PHF14, PHD finger protein 14, Gallus gallus

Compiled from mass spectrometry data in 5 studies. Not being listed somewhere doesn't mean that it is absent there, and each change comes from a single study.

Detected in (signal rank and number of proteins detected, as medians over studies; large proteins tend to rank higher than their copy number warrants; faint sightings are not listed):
* chondrogenic micromass culture | no. 3400 of 5900 (1 study)
* DT40 cells | no. 3500 of 6100 (1 study)
* bursa of Fabricius (Gallus gallus with Reticuloendotheliosis virus) | no. 3400 of 5600 (1 study)
* brain | no. 3700 of 6300 (1 study)

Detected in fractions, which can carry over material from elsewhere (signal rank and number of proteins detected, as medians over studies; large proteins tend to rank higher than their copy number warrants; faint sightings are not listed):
* DT40 cells, chromatin | no. 830 of 4200 (1 study)

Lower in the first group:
* chondrogenic micromass cultures from chicken embryonic limb bud chondroprogenitor cells; day 15 vs day 1 of chondrogenic culture: 2.9-fold (n=3)
* chondrogenic micromass cultures from chicken embryonic limb bud chondroprogenitor cells; day 6 vs day 1 of chondrogenic culture: 2.1-fold (n=3)